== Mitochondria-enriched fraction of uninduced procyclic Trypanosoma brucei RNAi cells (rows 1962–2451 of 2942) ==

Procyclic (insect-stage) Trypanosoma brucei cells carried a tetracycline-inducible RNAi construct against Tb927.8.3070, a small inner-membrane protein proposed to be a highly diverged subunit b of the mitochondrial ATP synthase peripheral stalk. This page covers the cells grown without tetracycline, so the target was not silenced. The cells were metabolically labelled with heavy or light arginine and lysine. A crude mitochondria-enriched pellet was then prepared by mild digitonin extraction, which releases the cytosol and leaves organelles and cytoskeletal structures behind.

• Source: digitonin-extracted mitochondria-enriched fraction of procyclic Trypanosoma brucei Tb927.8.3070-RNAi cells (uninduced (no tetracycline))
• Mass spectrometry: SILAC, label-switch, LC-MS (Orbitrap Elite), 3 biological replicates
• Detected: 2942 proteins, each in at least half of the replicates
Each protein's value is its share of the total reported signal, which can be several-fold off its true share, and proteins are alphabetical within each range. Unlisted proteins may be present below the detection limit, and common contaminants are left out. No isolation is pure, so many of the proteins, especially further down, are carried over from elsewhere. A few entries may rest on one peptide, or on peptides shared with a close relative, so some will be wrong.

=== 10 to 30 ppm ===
• H2F1 – REH2-associated factor 1
• PIF8 – ATP-dependent DNA helicase-like PIF8
• SIR2rp3 – NAD-dependent protein deacylase SIR2rp3
• Tb04.24M18.150 – hypothetical protein, conserved
• Tb10.v4.0248 – EF-hand domain-containing protein
• Tb11.02.5105 – Uncharacterized protein
• Tb11.v5.0196 – hypothetical protein, conserved
• Tb11.v5.0489 – retrotransposon hot spot (RHS) protein, putative
• Tb11.v5.0836 – metal-ion transporter, putative
• Tb927.1.1130 – glycerol-3-phosphate dehydrogenase (FAD-dependent), putative
• TB927.1.1140 – Transmembrane protein 231
• Tb927.1.1690 – RNA editing endoribonuclease (KREN1)
• TB927.1.1700 – AATF leucine zipper-containing domain-containing protein
• TB927.1.3180 – 40S ribosomal protein S11, putative
• TB927.1.4230 – Uncharacterized protein
• TB927.1.4280 – PDZ domain-containing protein
• TB927.1.4500 – VTT domain-containing protein
• TB927.1.600 – phosphate-repressible phosphate permease, putative
• TB927.1.730 – NB-ARC domain-containing protein
• Tb927.10.10370 – hypothetical protein, conserved
• Tb927.10.11050 – hypothetical protein, conserved
• Tb927.10.11160 – HIRA-interacting protein 5, putative
• Tb927.10.11310 – intraflagellar transport protein IFT55/IFT57, putative (IFT57/55)
• Tb927.10.11340 – hypothetical protein, conserved
• Tb927.10.11650 – hypothetical protein, conserved
• Tb927.10.1230 – hypothetical protein, conserved
• Tb927.10.12330 – zinc finger protein family member, putative (ZC3H34)
• Tb927.10.12720 – hypothetical protein, conserved
• Tb927.10.12940 – predicted zinc finger protein
• Tb927.10.12970 – hypothetical protein, conserved
• Tb927.10.13320 – DNA-directed RNA polymerase II/III subunit, putative (RPB5)
• Tb927.10.14200 – syntaxin 5
• Tb927.10.14310 – hypothetical protein, conserved
• Tb927.10.14370 – hypothetical protein, conserved
• Tb927.10.14530 – proteasome regulatory non-ATPase subunit 8,26S proteasome regulatory subunit (Rpn8)
• Tb927.10.1490 – hypothetical protein, conserved
• Tb927.10.14930 – zinc finger protein family member, putative (ZC3H39)
• Tb927.10.15360 – hypothetical protein, conserved
• Tb927.10.15490 – GDP-mannose 4,6 dehydratase, putative
• Tb927.10.1550 – proteasome regulatory non-ATP-ase subunit 5,19S proteasome regulatory subunit (RPN5)
• Tb927.10.1860 – hypothetical protein, conserved
• Tb927.10.1930 – hypothetical protein, conserved
• Tb927.10.1980 – hypothetical protein, conserved
• Tb927.10.2930 – hypothetical protein, conserved
• Tb927.10.3250 – hypothetical protein, conserved
• Tb927.10.340 – mitochondrial structure specific endonuclease I (SSE-1), putative
• Tb927.10.3560 – arginine N-methyltransferase, putative
• Tb927.10.3590 – hypothetical protein, conserved
• Tb927.10.4450 – stress-inducible protein STI1-like, putative
• Tb927.10.4550 – hypothetical protein, conserved
• Tb927.10.4780 – GPI inositol deacylase precursor (GPIdeAc)
• Tb927.10.5430 – hypothetical protein, conserved
• Tb927.10.5500 – hypothetical protein, conserved
• Tb927.10.5790 – hypothetical protein, conserved
• Tb927.10.6080 – proteasome beta 5 subunit, putative,proteasome beta 5 subunit (PRCE)
• Tb927.10.6360 – hypothetical protein, conserved
• Tb927.10.6820 – hypothetical protein, conserved
• Tb927.10.6870 – short-chain dehydrogenase, putative
• Tb927.10.7140 – membrane-bound acid phosphatase 2 (MBAP2)
• Tb927.10.7430 – GTP-binding protein, putative
• Tb927.10.7600 – hypothetical protein, conserved
• Tb927.10.7760 – hypothetical protein, conserved
• Tb927.10.7870 – hypothetical protein, conserved
• Tb927.10.7940 – methyltransferase, putative
• Tb927.10.8110 – hypothetical protein, conserved
• Tb927.10.8240 – hypothetical protein, conserved
• Tb927.10.8450 – glucose transporter,glucose transporter 1E (THT1E)
• Tb927.10.9240 – hypothetical protein, conserved
• Tb927.10.9250 – G-actin binding protein, putative,CAP/Srv2p, putative
• Tb927.10.9720 – RNA-editing-associated protein 1,RNA-binding protein,oligo (U) binding protein,RNA editing complex protein (REAP-1)
• Tb927.10.9790 – hypothetical protein, conserved
• Tb927.10.9860 – Mitochondrial N(5)-glutamine methyltransferase MTQ1, putative
• Tb927.11.10120 – hypothetical protein, conserved
• Tb927.11.10230 – RNA polymerase-associated protein CDC73, putative
• Tb927.11.10560 – eukaryotic translation initation factor 4 gamma, putative
• Tb927.11.1090 – calpain-like protein, putative,cytoskeleton assocociated protein, putative
• Tb927.11.11390 – hypothetical protein, conserved
• Tb927.11.11480 – Trichohyalin, putative
• Tb927.11.11720 – FG-GAP repeat protein, putative
• Tb927.11.11900 – coatomer gamma subunit, putative,cytosolic coat protein, putative (TbCoatomerGamma)
• Tb927.11.11920 – molybdenum cofactor biosynthesis protein, putative
• Tb927.11.12490 – hypothetical protein, conserved
• Tb927.11.12750 – cleavage and polyadenylation specificity factor 30 kDa subunit,CPSF 30 kDa subunit,NS1 effector domain- binding protein 1 (CPSF30)
• Tb927.11.12920 – hypothetical protein, conserved
• Tb927.11.13010 – hypothetical protein
• Tb927.11.1320 – NADH-ubiquinone oxidoreductase 20 kDa subunit, mitochondrial precursor,NDUFS7 subunit (NDHK)
• Tb927.11.13200 – hypothetical protein, conserved
• Tb927.11.1330 – hypothetical protein, conserved
• Tb927.11.13560 – hypothetical protein, conserved
• Tb927.11.13600 – hypothetical protein, conserved
• Tb927.11.13620 – hypothetical protein, conserved
• Tb927.11.13780 – profilin
• Tb927.11.1440 – hypothetical protein, conserved
• Tb927.11.14570 – hypothetical protein, conserved
• Tb927.11.1480 – receptor-type adenylate cyclase GRESAG 4, putative
• Tb927.11.15190 – hypothetical protein, conserved
• Tb927.11.15680 – hypothetical protein, conserved
• Tb927.11.15700 – hypothetical protein, conserved
• Tb927.11.16170 – hypothetical protein, conserved
• Tb927.11.16220 – hypothetical protein, conserved
• Tb927.11.16410 – enolase, putative
• Tb927.11.16770 – glucosamine-6-phosphate isomerase, putative
• Tb927.11.16830 – Rab-like 5, small G protein (RABL5)
• Tb927.11.1960 – leucine-rich repeat protein (LRRP), putative
• Tb927.11.2270 – dynein intermediate chain IC140 (IDA7), putative
• Tb927.11.230 – cleavage and polyadenylation specificity factor, putative
• Tb927.11.2520 – UDP-N-acetylglucosamine pyrophosphorylase, putative
• Tb927.11.2790 – hypothetical protein, conserved
• Tb927.11.280 – hypothetical protein, conserved
• Tb927.11.3380 – Ran-binding protein 1, putative
• Tb927.11.370 – repressor activator protein 1 (RAP1)
• Tb927.11.3940 – hypothetical protein, conserved
• Tb927.11.4210 – hypothetical protein, conserved
• Tb927.11.4270 – hypothetical protein, conserved
• Tb927.11.4570 – small GTPase, putative,small GTP-binding protein Rab5b, putative (RAB5B)
• Tb927.11.5030 – hypothetical protein, conserved
• Tb927.11.6050 – hypothetical protein, conserved
• Tb927.11.610 – hypothetical protein, conserved
• Tb927.11.630 – RNA polymerase I second largest subunit (RPA135)
• Tb927.11.6390 – hypothetical protein, conserved
• Tb927.11.6420 – hypothetical protein, conserved
• Tb927.11.6490 – hypothetical protein, conserved
• Tb927.11.6540 – hypothetical protein, conserved
• Tb927.11.6680 – amino acid permease/transporter, putative
• Tb927.11.6740 – pumilio/PUF RNA binding protein 10, putative
• Tb927.11.6920 – hypothetical protein, conserved
• Tb927.11.7218 – mitochondrial edited mRNA stability factor 1 subunit
• Tb927.11.7240 – dynein regulatory complex subunit (CMF70)
• Tb927.11.7260 – hypothetical protein, conserved
• Tb927.11.7940 – calmodulin, putative
• Tb927.11.8040 – hypothetical protein, conserved
• Tb927.11.8210 – RAD50 DNA repair-like protein
• Tb927.11.8250 – hypothetical protein, conserved
• Tb927.11.8880 – hypothetical protein, conserved
• Tb927.11.8990 – cation transporter, putative
• Tb927.11.9790 – calmodulin, putative
• Tb927.11.9870 – hypothetical protein, conserved
• Tb927.2.1100 – retrotransposon hot spot protein (RHS, pseudogene), putative,retrotransposon hot spot protein 3 (RHS3), degenerate
• Tb927.2.3580 – transcription elongation factor s-II, putative (TFIIS2-1)
• Tb927.2.4280 – kinetoplastid-specific dual specificity phosphatase, putative
• Tb927.2.4380 – hypothetical protein, conserved
• Tb927.2.4460 – hypothetical protein, conserved
• Tb927.2.4550 – FtsJ cell division protein, putative
• Tb927.2.4900 – hypothetical protein, conserved
• Tb927.2.5140 – hypothetical protein, conserved
• Tb927.2.5970 – hypothetical protein, conserved
• Tb927.3.1560 – hypothetical protein, conserved
• Tb927.3.2260 – hypothetical protein, conserved
• Tb927.3.2370 – hypothetical protein, conserved
• Tb927.3.2410 – peroxisome assembly protein, putative
• Tb927.3.2810 – hypothetical protein, conserved
• Tb927.3.2950 – ribonuclease inhibitor- like protein
• Tb927.3.3510 – hypothetical protein, conserved
• Tb927.3.3540 – Nucleoporin (TbNup53b)
• Tb927.3.3660 – hypothetical protein, conserved
• Tb927.3.3680 – hypothetical protein, conserved
• Tb927.3.4140 – hypothetical protein, conserved
• Tb927.3.4250 – hypothetical protein, conserved
• Tb927.3.4550 – hypothetical protein, conserved
• Tb927.3.4700 – hypothetical protein, conserved
• Tb927.3.4710 – hypothetical protein, conserved
• Tb927.3.5300 – hypothetical protein, conserved
• Tb927.3.5450 – hypothetical protein, conserved
• Tb927.3.5490 – flagellar transport protein, putative (PIFTB2)
• Tb927.3.5500 – DNA-directed RNA polymerase II subunit 3, putative,RNA polymerase subunit, putative (RPB3)
• Tb927.3.5570 – syntaxin, putative
• Tb927.3.720 – zinc finger protein 2, putative (ZFP3)
• Tb927.4.1090 – endosomal integral membrane protein, putative
• Tb927.4.1350 – glyoxalase II (glx2-2)
• Tb927.4.1370 – hypothetical protein, conserved
• Tb927.4.1890 – hypothetical protein, conserved
• Tb927.4.2300 – hypothetical protein, conserved
• Tb927.4.2580 – hypothetical protein, conserved
• Tb927.4.2820 – hypothetical protein, conserved
• Tb927.4.3070 – hypothetical protein, conserved
• Tb927.4.3190 – ubiquitin-conjugating enzyme E2, putative,ubiquitin carrier protein, putative,ubiquitin-protein ligase, putative
• Tb927.4.320 – hypothetical protein, conserved
• Tb927.4.3320 – uracil phosphoribosyltransferase, putative
• Tb927.4.3450 – hypothetical protein, conserved
• Tb927.4.3510 – DNA-directed RNA polymerase subunit, putative
• Tb927.4.3620 – protein phosphatase 1, putative
• Tb927.4.410
• Tb927.4.430 – proteasome beta 7 subunit
• Tb927.4.440 – hypothetical protein, conserved
• Tb927.4.5240 – UDP-Gal or UDP-GlcNAc-dependent glycosyltransferase, putative
• Tb927.4.890 – small nuclear ribonucleoprotein SmD3, putative (SmD3)
• Tb927.4.930 – 50S ribosomal protein L14, putative
• Tb927.5.1280 – alanine racemase, putative
• Tb927.5.1460 – hypothetical protein, conserved
• Tb927.5.1680 – hypothetical protein, conserved
• Tb927.5.2410 – kinesin, putative
• Tb927.5.2670 – hypothetical protein, conserved
• Tb927.5.3000 – hypothetical protein, conserved
• Tb927.5.340 – expression site-associated gene (ESAG) protein, putative,expression site-associated gene 5 (ESAG5) protein, putative
• Tb927.5.3450 – hypothetical protein, conserved
• Tb927.5.3550 – hypothetical protein, conserved
• Tb927.5.3630 – hypothetical protein, conserved
• Tb927.5.3640 – hypothetical protein, conserved
• Tb927.5.3730 – hypothetical protein, conserved
• Tb927.5.3870 – hypothetical protein, conserved
• Tb927.5.3920 – peroxisome assembly protein, putative
• Tb927.5.4080 – hypothetical protein, conserved
• Tb927.5.460 – hypothetical protein, conserved
• Tb927.5.980 – hypothetical protein, conserved
• Tb927.6.1260 – proteasome beta-1 subunit, putative (TbPSB1)
• Tb927.6.1400 – cyclophilin-type peptidyl-prolyl cis-trans isomerase, putative (PPIase)
• Tb927.6.1640 – single strand-specific nuclease, putative
• Tb927.6.1870 – eukaryotic translation initiation factor 4e, putative
• Tb927.6.2380 – hypothetical protein, conserved
• Tb927.6.2610 – hypothetical protein, conserved
• Tb927.6.2690 – ubiquitin carboxyl-terminal hydrolase, putative,cysteine peptidase, Clan CA, family C19, putative
• Tb927.6.2720 – calcium-binding protein, putative
• Tb927.6.280 – receptor-type adenylate cyclase GRESAG 4, putative
• Tb927.6.3090 – hypothetical protein, conserved
• Tb927.6.3220 – hypothetical protein, conserved
• Tb927.6.3420 – hypothetical protein, conserved
• Tb927.6.3570 – tubulin-tyrosine ligase-like protein, conserved
• Tb927.6.3920 – hypothetical protein, conserved
• Tb927.6.4030 – superoxide dismutase, putative
• Tb927.6.4220 – mitogen-activated protein kinase 5 (MAPK5)
• Tb927.6.4260 – hypothetical protein, conserved
• Tb927.6.4330 – hypothetical protein, conserved
• Tb927.6.4610 – hypothetical protein, conserved
• Tb927.6.560 – cysteine peptidase C (CPC),CPC cysteine peptidase, Clan CA, family C1, Cathepsin B-like (TbcatB)
• Tb927.6.680 – hypothetical protein, conserved
• Tb927.6.890 – hypothetical protein, conserved
• Tb927.7.1110 – asparagine synthetase a, putative
• Tb927.7.1120 – trypanothione/tryparedoxin dependent peroxidase 1, cytosolic,glutathione peroxidase-like protein 1 (TDPX1)
• Tb927.7.1130 – trypanothione/tryparedoxin dependent peroxidase 2,glutathione peroxidase-like 2 (TDPX2)
• Tb927.7.1240 – sphingosine kinase A, B, putative
• Tb927.7.2140 – hypothetical protein,zinc finger protein family member, putative (ZC3H18)
• Tb927.7.2250 – carnitine O-palmitoyltransferase II, putative
• Tb927.7.2440 – pyrroline-5-carboxylate reductase, putative (P5CR)
• Tb927.7.2510 – endoplasmatic reticulum retrieval protein, putative
• Tb927.7.2590 – prefoldin, putative
• Tb927.7.3060 – hypothetical protein, conserved
• Tb927.7.3140 – hypothetical protein, conserved
• Tb927.7.3420 – peptidyl-prolyl cis-trans isomerase, putative (PPIase)
• Tb927.7.3470 – p22 protein precursor, putative
• Tb927.7.3800 – hypothetical protein, conserved
• Tb927.7.3860 – hypothetical protein, conserved
• Tb927.7.3870 – hypothetical protein, conserved
• Tb927.7.3890 – hypothetical protein, conserved
• Tb927.7.3910 – hypothetical protein, conserved
• Tb927.7.4100 – hypothetical protein, conserved
• Tb927.7.4800 – hypothetical protein, conserved
• Tb927.7.4810 – hypothetical protein, conserved
• Tb927.7.4840 – hypothetical protein, conserved
• Tb927.7.4980 – zinc finger protein family member, putative (ZC3H23)
• Tb927.7.5030 – hypothetical protein, conserved
• Tb927.7.5050 – hypothetical protein, conserved
• Tb927.7.5280 – hypothetical protein, conserved
• Tb927.7.540 – chaperone protein DNAj, putative
• Tb927.7.5600 – leucine-rich repeat protein (LRRP), putative
• Tb927.7.5780 – hypothetical protein, conserved
• Tb927.7.6230 – ADP-ribosylation factor, putative (ARF3)
• Tb927.7.6290 – kinesin, putative (TbKIF9A)
• Tb927.7.630 – hypothetical protein, conserved
• Tb927.7.650 – hypothetical protein, conserved
• Tb927.7.6640 – hypothetical protein, conserved
• Tb927.7.6830 – trans-sialidase, putative
• Tb927.7.7130 – hypothetical protein, conserved
• Tb927.7.7530 – receptor-type adenylate cyclase GRESAG 4, putative
• Tb927.8.1080 – centrin, putative,caltractin, putative
• Tb927.8.1120 – hypothetical protein, conserved
• Tb927.8.1430 – hypothetical protein, conserved
• Tb927.8.1540 – hypothetical protein, conserved
• Tb927.8.2400 – hypothetical protein, conserved
• Tb927.8.2490 – hypothetical protein, conserved
• Tb927.8.2620 – hypothetical protein, conserved
• Tb927.8.3040 – hypothetical protein, conserved
• Tb927.8.3630 – folate transporter, putative,expression site-associated gene 10 (ESAG10) protein, putative
• Tb927.8.3650 – folate transporter, putative,expression site-associated gene 10 (ESAG10) protein, putative
• Tb927.8.4000 – hypothetical protein, conserved
• Tb927.8.4620 – small GTP-binding protein Rab7, putative (Trab7)
• Tb927.8.5260 – 60S ribosomal protein L39, putative
• Tb927.8.5330 – tyrosyl/methionyl-tRNA synthetase, putative
• Tb927.8.5420 – hypothetical protein, conserved
• Tb927.8.550 – peptide methionine sulfoxide reductase, putative,peptide Met(O) reductase, putative,methionine-S-sulfoxide reductase, putative
• Tb927.8.5580 – hypothetical protein, conserved
• Tb927.8.7010 – chaperone protein DNAj, putative
• Tb927.8.7230 – hypothetical protein, conserved
• Tb927.8.7350 – trans-sialidase, putative,neuraminidase, putative
• Tb927.8.7440 – lipase, putative
• Tb927.8.7490 – hypothetical protein, conserved
• Tb927.8.7730 – dihydroceramide synthase, putative
• Tb927.8.7770 – hypothetical protein, conserved
• Tb927.8.8050 – Nucleoporin (TbNup75)
• Tb927.9.10250 – small nuclear ribonucleoprotein Sm-F (Sm-F)
• Tb927.9.10840 – hypothetical protein, conserved
• Tb927.9.11350 – hypothetical protein, conserved
• Tb927.9.11560 – hypothetical protein, conserved
• Tb927.9.11870 – zinc finger protein, putative,predicted zinc finger protein
• Tb927.9.12070 – hypothetical protein, conserved
• Tb927.9.12120 – unspecified product
• Tb927.9.12160 – hypothetical protein, conserved
• Tb927.9.12720 – predicted zinc finger protein
• Tb927.9.12820 – dynein light chain, putative
• Tb927.9.12990 – hypothetical protein, conserved
• Tb927.9.13070 – predicted heat shock factor binding protein
• Tb927.9.13120 – hypothetical protein, conserved
• Tb927.9.14430 – casein kinase II, putative
• Tb927.9.15010 – hypothetical protein, conserved
• Tb927.9.15270 – hypothetical protein, conserved
• Tb927.9.1530 – hypothetical protein, conserved
• Tb927.9.1960 – nitrilase, putative
• Tb927.9.2050 – membrane protein YIP1, putative
• Tb927.9.2560 – hypothetical protein, conserved
• Tb927.9.3620 – hypothetical protein, conserved
• Tb927.9.3820 – syntaxin, putative
• Tb927.9.4910 – protein kinase, putative
• Tb927.9.5210 – glutaminyl-tRNA synthetase, putative
• Tb927.9.5440 – actin, putative
• Tb927.9.6710 – flavoprotein monooxygenase, putative
• Tb927.9.6870 – RNA-binding protein, putative (RBSR1)
• Tb927.9.7020 – hypothetical protein, conserved
• Tb927.9.8710 – hypothetical protein, conserved
• Tb927.9.9230 – hypothetical protein, conserved
• Tb927.9.9580 – tubulin tyrosine ligase protein, putative
• Tb927.9.9750 – membrane- trafficking protein, putative
• Tb927.9.9810 – hypothetical protein, conserved
• Tb927.9.9870 – MCAK-like kinesin, putative
• VTC1 – Vacuolar transporter chaperone complex subunit 1
• XAC1 – PBP1-interacting protein XAC1

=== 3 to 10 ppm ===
• Tb05.5K5.120 – adenylate cyclase
• Tb05.5K5.480 – variant surface glycoprotein (VSG, pseudogene), putative,variant surface glycoprotein, degenerate,BAC from homologous region on chr5
• Tb10.v4.0039 – Uncharacterized protein
• Tb11.v5.0681 – hypothetical protein, conserved
• TB927.1.3820 – ATP synthase subunit, putative
• Tb927.1.420 – retrotransposon hot spot protein 5 (RHS5), putative
• TB927.1.690 – Uncharacterized protein
• Tb927.1.700 – phosphoglycerate kinase (PGKC)
• Tb927.10.10340 – structural maintenance of chromosome 2, putative (SMC2)
• Tb927.10.11840 – hypothetical protein
• Tb927.10.12250 – hypothetical protein, conserved
• Tb927.10.12400 – membrane transporter protein, putative
• Tb927.10.12540 – electron transfer protein, putative,ferredoxin, putative
• Tb927.10.1280 – hypothetical protein, conserved
• Tb927.10.13290 – ethanolamine phosphotransferase (EPT)
• Tb927.10.13450 – hypothetical protein, conserved,hypothetical protein
• Tb927.10.13800 – hypothetical protein, conserved
• Tb927.10.13990 – hypothetical protein, conserved
• Tb927.10.14170 – Aquaporin 2
• Tb927.10.14340 – hypothetical protein, conserved
• Tb927.10.14440 – hypothetical protein, conserved
• Tb927.10.14780 – protein kinase, putative,mitogen-activated protein kinase kinase kinase, putative
• Tb927.10.14870 – hypothetical protein, conserved
• Tb927.10.15580 – dynein light chain, putative
• Tb927.10.1870 – hypothetical protein, conserved
• Tb927.10.2050 – hypothetical protein, conserved
• Tb927.10.2250 – ubiquitin-conjugating enzyme variant Kua homologue, putative
• Tb927.10.2540 – adenylate kinase, putative
• Tb927.10.2860 – hypothetical protein, conserved
• Tb927.10.2950 – hypothetical protein, conserved
• Tb927.10.3430 – hypothetical protein, conserved
• Tb927.10.3500 – RNA-binding protein, putative (RBSR4)
• Tb927.10.3760 – vacuolar ATP synthase subunit d, putative
• Tb927.10.3790 – hypothetical protein, conserved
• Tb927.10.3880 – hypothetical protein, conserved
• Tb927.10.5870 – hypothetical protein, conserved
• Tb927.10.6310 – major vault protein, putative (MVP)
• Tb927.10.670 – hypothetical protein, conserved
• Tb927.10.7080 – ATP-dependent DEAD/H RNA helicase, putative,RNA helicase, putative
• Tb927.10.7880 – hypothetical protein, conserved
• Tb927.10.8040 – adaptin complex 1 subunit, putative,beta-adaptin, fragment (BAD1)
• Tb927.10.8620 – hypothetical protein, conserved
• Tb927.10.8920 – ras-like small GTPase, putative (TbGRP)
• Tb927.10.9740 – proteasome regulatory ATPase subunit 6,19S proteasome regulatory subunit (RPT6)
• Tb927.10.9960 – hypothetical protein, conserved
• Tb927.11.10050 – hypothetical protein, conserved
• Tb927.11.10220 – hypothetical protein, conserved
• Tb927.11.10270 – golgi SNARE protein-like,GOLGI SNAP receptor complex member, putative
• Tb927.11.11030 – exosome-associated protein 4 (EAP4)
• Tb927.11.11250 – cytosolic malate dehydrogenase (cMDH)
• Tb927.11.11260 – hypothetical protein, conserved
• Tb927.11.11580 – hypothetical protein, conserved
• Tb927.11.11870 – hypothetical protein, conserved
• Tb927.11.13900 – centrin, putative
• Tb927.11.15450 – hypothetical protein
• Tb927.11.16010 – hypothetical protein, conserved
• Tb927.11.1950 – hypothetical protein, conserved
• Tb927.11.3260 – mitochondrial DNA polymerase I protein D, putative (POLID)
• Tb927.11.3740 – proteasome regulatory ATPase subunit 2 (RPT2)
• Tb927.11.3970 – hypothetical protein, conserved
• Tb927.11.5530 – hypothetical protein, conserved
• Tb927.11.5550 – DNA polymerase theta, putative
• Tb927.11.5840 – Protein translation factor SUI1 homolog, putative
• Tb927.11.6770 – hypothetical protein, conserved
• Tb927.11.7150 – NGG1 interacting factor 3-like
• Tb927.11.7290 – pantothenate kinase subunit, putative
• Tb927.11.8190 – RAD51 protein (RAD51)
• Tb927.11.8390 – hypothetical protein, conserved
• Tb927.11.9250 – hypothetical protein, conserved
• Tb927.11.9350 – phosphonopyruvate decarboxylase-like protein, putative
• Tb927.2.100 – retrotransposon hot spot protein 1 (RHS1), putative
• Tb927.2.2140 – hypothetical protein, conserved
• Tb927.2.5180 – aldo-keto reductase, putative
• Tb927.2.5870 – hypothetical protein, conserved
• Tb927.3.1100 – hypothetical protein, conserved
• Tb927.3.1240 – protein phosphatase 2A, putative
• Tb927.3.1250 – DNA-directed RNA polymerase I subunit, putative,RNA-binding protein RBP10, putative (RPB10)
• Tb927.3.1350 – hypothetical protein, conserved
• Tb927.3.1430 – chaperone protein DNAj, putative
• Tb927.3.1890 – cytochrome c oxidase assembly protein, putative
• Tb927.3.2100 – hypothetical protein, conserved
• Tb927.3.3110 – hypothetical protein, conserved
• Tb927.3.3140 – hypothetical protein, conserved
• Tb927.3.3360 – acyltransferase, putative
• Tb927.3.3560 – hypothetical protein, conserved
• Tb927.3.4840 – ubiquitin hydrolase, putative,cysteine peptidase, Clan CA, family C19, putative
• Tb927.3.4910 – signal peptide peptidase, putative,aspartic peptidase, clan AD, family A22B, putative
• Tb927.3.5540 – dynein intermediate chain WDRD34, putative
• Tb927.4.1340 – cleavage and polyadenylation specificity factor subunit, putative (CPSF3)
• Tb927.4.1990 – RNA helicase, putative,mitochondrial, putative
• Tb927.4.2330 – hypothetical protein, conserved
• Tb927.4.2790 – hypothetical protein, conserved
• Tb927.4.3850 – hypothetical protein, conserved
• Tb927.4.4190 – hypothetical protein, conserved
• Tb927.4.4630 – hypothetical protein, conserved
• Tb927.5.1370
• Tb927.5.2240 – hypothetical protein, conserved
• Tb927.5.4290 – hypothetical protein, conserved
• Tb927.5.570 – hypothetical protein, conserved
• Tb927.6.1580 – polynucleotide kinase 3-phosphatase, putative
• Tb927.6.1630 – hypothetical protein, conserved
• Tb927.6.1840 – hypothetical protein, conserved
• Tb927.6.2340 – hypothetical protein, conserved
• Tb927.6.2390 – hypothetical protein, conserved
• Tb927.6.2700 – small nuclear ribonucleoprotein Sm-E (Sm-E)
• Tb927.6.3530 – hypothetical protein, conserved
• Tb927.6.410 – hypothetical protein, conserved
• Tb927.6.4560 – hypothetical protein, conserved
• Tb927.6.4930 – hypothetical protein, conserved
• Tb927.6.600 – CCR4 associated factor, putative (CAF1)
• Tb927.6.710 – dephospho-CoA kinase, putative
• Tb927.7.1270 – hypothetical protein, conserved
• Tb927.7.1380 – hypothetical protein, conserved
• Tb927.7.1680 – hypothetical protein, conserved
• Tb927.7.2400 – tyrosyl-tRNA synthetase, putative
• Tb927.7.2500 – proteasome regulatory ATPase subunit 1
• Tb927.7.3080 – hypothetical protein, conserved
• Tb927.7.3240 – hypothetical protein, conserved
• Tb927.7.3370 – hypothetical protein, conserved
• Tb927.7.4200 – hypothetical protein, conserved
• Tb927.7.4360 – hypothetical protein, conserved
• Tb927.7.4780 – hypothetical protein, conserved
• Tb927.7.4900 – 5-3 exonuclease XRNA, putative,exoribonuclease 1, putative (XRNA)
• Tb927.7.5540 – 2,4-dienoyl-coa reductase-like protein
• Tb927.7.5620 – hypothetical protein, conserved
• Tb927.7.570 – prefoldin, putative
• Tb927.7.6270 – peptidase t, putative,aminotripeptidase, putative
• Tb927.7.6800 – hypothetical protein, conserved
• Tb927.7.7060 – hypothetical protein, conserved
• Tb927.7.760 – hypothetical protein, conserved
• Tb927.8.1250 – hypothetical protein, conserved
• Tb927.8.1300 – hypothetical protein, conserved
• Tb927.8.1850 – mitochondrial calcium uptake 1
• Tb927.8.2280 – hypothetical protein, conserved
• Tb927.8.2590 – hypothetical protein, conserved
• Tb927.8.2760 – hypothetical protein, conserved
• Tb927.8.3320 – hypothetical protein, conserved
• Tb927.8.3470 – hypothetical protein, conserved
• Tb927.8.3770 – mitogen-activated protein kinase, putative (MPK10)
• Tb927.8.4390 – guanine nucleotide exchange factor subunit GCD7,translation initiation factor 2b, delta subunit, putative,eIF-2B GDP-GTP exchange factor, putative (GCD7)
• Tb927.8.4850 – hypothetical protein, conserved
• Tb927.8.4860 – hypothetical protein, conserved
• Tb927.8.5090 – DNA-directed RNA polymerase I largest subunit (RPA190)
• Tb927.8.5100 – hypothetical protein, conserved
• Tb927.8.570 – proteasome regulatory non-ATP-ase subunit 10
• Tb927.8.590 – carnitine O-palmitoyltransferase, putative
• Tb927.8.6050 – hypothetical protein, conserved
• Tb927.8.6520 – hypothetical protein, conserved
• Tb927.8.6530 – hypothetical protein, conserved
• Tb927.8.6910 – cyclophilin, putative
• Tb927.8.7080 – hypothetical protein, conserved
• Tb927.8.7200 – hypothetical protein, conserved
• Tb927.8.8190 – hypothetical protein, conserved
• Tb927.8.8240 – amino acid transporter, putative
• Tb927.9.10450 – hypothetical protein, conserved
• Tb927.9.11640 – hypothetical protein, conserved
• Tb927.9.12330 – hypothetical protein, conserved
• Tb927.9.13970 – hypothetical protein, conserved
• Tb927.9.14410 – RNA 3-terminal phosphate cyclase-like protein
• Tb927.9.15260 – hypothetical protein, conserved
• Tb927.9.1560 – hypothetical protein, conserved
• Tb927.9.2240 – protein kinase, putative
• Tb927.9.3280 – acidocalcisomal exopolyphosphatase
• Tb927.9.5700 – hypothetical protein, conserved
• Tb927.9.6910 – hypothetical protein, conserved
• Tb927.9.9720 – hypothetical protein, conserved